Title: Dpy19l4 Probable C-mannosyltransferase DPY19L4 in Mus musculus [A2AJQ3]

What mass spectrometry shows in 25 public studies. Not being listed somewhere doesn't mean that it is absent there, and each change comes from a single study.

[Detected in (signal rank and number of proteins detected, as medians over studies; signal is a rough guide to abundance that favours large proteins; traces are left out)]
• brain endothelial cells [rank 2200 of 5500 (1 study)]
• sperm [rank 2100 of 4200 (1 study)]
• cortical astrocytes [rank 3100 of 6500 (1 study)]
• retina [rank 3700 of 7300 (1 study)]
• NSC-34 cells [rank 3500 of 6300 (1 study)]
• kidney tubules [rank 3700 of 6600 (1 study)]
• cultured microglia [rank 4100 of 7000 (1 study)]
• liver sinusoidal endothelial cells [rank 4200 of 6500 (1 study)]
• embryonic fibroblasts [rank 4700 of 7900 (2 studies, 4100 to 5300)]
• N9 microglia [rank 4200 of 6300 (1 study)]
• liver [rank 5600 of 11000 (1 study)]
• microglia [rank 5100 of 8500 (2 studies, 4400 to 5800)]
• fibroblasts [rank 5200 of 7900 (1 study)]
• embryo head [rank 5000 of 7400 (1 study)]
• Hepa 1-6 cells [rank 5200 of 7800 (1 study)]
• spinal cord macrophages [rank 5500 of 8400 (1 study)]
• hippocampus [rank 5700 of 8400 (1 study)]
• kidney [rank 6600 of 11000 (1 study)]
• brain [rank 7000 of 11000 (1 study)]

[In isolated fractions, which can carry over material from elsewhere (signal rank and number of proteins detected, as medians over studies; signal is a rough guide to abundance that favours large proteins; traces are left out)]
• bone marrow, membranes [rank 1700 of 8500 (1 study)]

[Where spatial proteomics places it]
• endoplasmic reticulum and golgi apparatus [E14TG2a cells]

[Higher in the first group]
• Compound 27 Elovl1 inhibitor (7 days) vs vehicle, in membrane fraction of bone marrow cells from INR leukemic mice co-cultured with bone marrow endothelial cells: 1.6x (n=3)
• Lsd1 knockout vs wild type, in mouse CCE embryonic stem cells: 1.3x (n=4)
• wild-type Citrobacter rodentium infection vs uninfected, in intestinal epithelial cells isolated from the colon of mice: 1.4x (n=2)
• tirapazamine-resistant subline (kept in 5 µM tirapazamine) vs parental line, in mouse MH22a hepatoma cells: 1.3x (n=3)
• APP NL-G-F knock-in vs wild type, 12 months old, in CD11b-positive microglia isolated from cerebrum of mice: 2x (n=3)
• Pkp2 conditional knockout vs control, in right ventricle of mice: 1.3x (n=5)

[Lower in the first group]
• day 3 vs day 0 of reprogramming, wild-type, in mouse embryonic fibroblasts and early iPSC colonies during reprogramming with Yamanaka factors: 2.7x (n=3)
• day 3 vs day 0 of reprogramming, CYLD-deficient, in mouse embryonic fibroblasts and early iPSC colonies during reprogramming with Yamanaka factors: 2x (n=3)
• wild-type LSD1 rescue vs Lsd1 knockout, in mouse CCE embryonic stem cells: 1.3x (n=4)

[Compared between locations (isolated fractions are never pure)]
• isolated brain endothelial cells vs full brain tissue, in Mus musculus: quantified only in Brain endothelial cells (n=4)
• liver vs brain, in Mus musculus: 1.8x higher (n=2)

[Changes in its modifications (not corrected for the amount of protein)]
• S22 phosphorylation (A2AJQ3): pilocarpine-induced status epilepticus vs mock treatment, both 4 h after, diazepam given to both, in hippocampus of adult male C57BL/6N mice: 1.5x higher (n=4)